Mus musculus Nudt18, 8-oxo-dGDP phosphatase NUDT18

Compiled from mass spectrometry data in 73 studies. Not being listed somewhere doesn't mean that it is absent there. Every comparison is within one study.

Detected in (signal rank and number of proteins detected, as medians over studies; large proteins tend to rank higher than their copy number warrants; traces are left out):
- round spermatids — rank 1100 of 6100 (2 studies, 1100 to 1200)
- testis — rank 2000 of 5900 (7 studies, 750 to 5600)
- nucleus pulposus — rank 2000 of 4300 (1 study)
- nucleus accumbens — rank 2500 of 5400 (1 study)
- midbrain — rank 2600 of 5100 (1 study)
- retina — rank 2800 of 5900 (2 studies, 1300 to 4400)
- cortex — rank 3400 of 6700 (1 study)
- heart left ventricle — rank 3000 of 5100 (1 study)
- heart — rank 3100 of 4800 (3 studies, 3000 to 3400)
- cerebellum — rank 3700 of 6900 (3 studies, 3500 to 4300)
- subcutaneous adipose tissue — rank 4300 of 8700 (1 study)
- hippocampal neurons — rank 4200 of 8000 (1 study)
- brain — rank 3900 of 6700 (12 studies, middle half 3200 to 4500)
- podocytes — rank 4100 of 7400 (1 study)
- hippocampus — rank 4000 of 7100 (4 studies, 2600 to 5300)
- visceral adipose tissue — rank 4500 of 8700 (1 study)
- cerebral cortex — rank 4300 of 7700 (2 studies, 3500 to 5200)
- sciatic nerve — rank 4100 of 6800 (2 studies, 3800 to 4400)
- mini-oocytes — rank 3900 of 6000 (1 study)
- thoracic aorta — rank 4600 of 7900 (1 study)
- brown adipose tissue — rank 4300 of 6600 (2 studies, 3100 to 5500)
- striatum — rank 4800 of 7800 (3 studies, 2300 to 5200)
- liver — rank 4700 of 7300 (4 studies, 3400 to 7100)
- cortical neurons — rank 5200 of 8600 (1 study)
- microglia — rank 4700 of 7000 (3 studies, 3800 to 5100)
- thalamus — rank 5400 of 8800 (1 study)
- lung — rank 5900 of 9400 (2 studies, 5900 to 6000)
- primary neurons — rank 5900 of 9200 (1 study)

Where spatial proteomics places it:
- cytoplasm — liver

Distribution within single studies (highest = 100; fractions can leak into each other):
- dorsal spinal cord 100, sciatic nerve 21, dorsal root ganglion 13

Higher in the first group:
- Cmtr1 conditional knockout vs control, in naive CD4 T cells from mouse lymph nodes, FACS sorted and activated for 20 h on plate-bound anti-CD3 and anti-CD28: 1.5× (n=4)
- 4 weeks vs 1 week of age, in brain of C57BL/6J mice: 1.9× (n=9)
- Ctu1 knockout vs control, both with 50 nM rapamycin, in mouse EPP2 pancreatic cancer cells with doxycycline-induced Cas9: 1.7× (n=5)
- Elp3 knockout vs control, both with 50 nM rapamycin, in mouse EPP2 pancreatic cancer cells with doxycycline-induced Cas9: 1.7× (n=5)
- 50 nM rapamycin (40 h) vs DMSO in Ctu1 knockout cells, in mouse EPP2 pancreatic cancer cells with doxycycline-induced Cas9: 1.5× (n=5)
- 50 nM rapamycin (40 h) vs DMSO in Elp3 knockout cells, in mouse EPP2 pancreatic cancer cells with doxycycline-induced Cas9: 2.2× (n=5)
- Alpk3 W1538X mutant (control AAV9) vs wild type, in hearts of adult C57BL/6J mice: 1.8× (n=5)
- Rbm20 P635L knock-in vs wild type, in NP-40 soluble fraction of left ventricles of 14-17 week old mice: 1.4× (n=6)
- Rbm20 knockout vs wild type, in NP-40 soluble fraction of left ventricles of 14-17 week old mice: 1.5× (n=4)
- Lrrc58 siRNA B vs scramble siRNA, in primary hepatocytes isolated from mouse liver, cultured: 1.3× (n=5)
- type 2 diabetes (DMSO vehicle) vs healthy control, in hippocampus of adult mice: 2× (n=4)
- advanced NASH (fibrotic) vs normal, in liver of mice: 3.4× (n=8)
- hepatocyte-specific Atg7 knockout vs control, in cytoplasmic fraction of livers from 3-month-old C57BL/6 mice: 11×
- high-fat diet vs normal chow diet, in liver of mice: 2.1× (n=8)
- round spermatids vs late diplotene spermatocytes, in sorted male germ cells from mouse testis: 1.6× (n=3)
- zygotene vs leptotene spermatocytes, in sorted male germ cells from mouse testis: 2.3× (n=3)
- early pachytene vs zygotene spermatocytes, in sorted male germ cells from mouse testis: 1.6× (n=3)
- early diplotene vs late pachytene spermatocytes, in sorted male germ cells from mouse testis: 1.9× (n=3)

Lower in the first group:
- LPS + IL-4 stimulation vs naive, in primary B cells from mouse lymph nodes, activated in culture: 6.6× (n=3)
- activated vs naive, in primary B cells from mouse lymph nodes: quantified only in Naive (n=3)
- LPS and IL-4 (24 h) vs naive, in CD19+ B cells sorted from lymph nodes of adult C57BL/6 mice: 4.2× (n=3)
- anti-CD40 + IL-4 (40 h) vs naive, in B cells purified from lymph nodes of adult C57BL/6 mice: 6.5× (n=3)
- anti-IgM (40 h) vs naive, in B cells purified from lymph nodes of adult C57BL/6 mice: 4.6× (n=3)
- anti-IgM + anti-CD40 (40 h) vs naive, in B cells purified from lymph nodes of adult C57BL/6 mice: 3.8× (n=3)
- anti-IgM + anti-CD40 + IL-4 (40 h) vs naive, in B cells purified from lymph nodes of adult C57BL/6 mice: 4.3× (n=3)
- anti-IgM + IL-4 (40 h) vs naive, in B cells purified from lymph nodes of adult C57BL/6 mice: 3.5× (n=3)
- voluntary wheel running vs sedentary, male mice at ZT4, in biceps femoris muscle of young mice: 1.5× (n=3)
- CD3/CD28 stimulation for 48 h vs not stimulated, Foxk1 knockout, in CD8+ T cells from wild-type mice: 2.6× (n=4)
- Pkp2 conditional knockout vs control, in right ventricle of mice: 1.3× (n=5)
- human aromatase overexpression (AROM+) vs wild type, in testis of 11-month-old male mice: 3.7× (n=3)
- NHWD870 (4 mg/kg, 3 weeks) vs untreated, in testis of six-week-old male C57 mice: 1.6× (n=3)
- miR-29a LNA antagomir vs scrambled LNA, group S, in visual cortex of adult mice: 2× (n=4)

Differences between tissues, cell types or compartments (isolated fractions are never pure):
- dorsal spinal cord vs dorsal root ganglia, in Mus musculus: 7.5× higher (n=6)

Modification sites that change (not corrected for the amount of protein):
- S322 phosphorylation (Q3U2V3): 32 °C vs 37 °C, both in 350 mOsm/l medium, in quiescent primary lung fibroblasts from mice, grown to confluence in culture: 1.4× higher (n=2)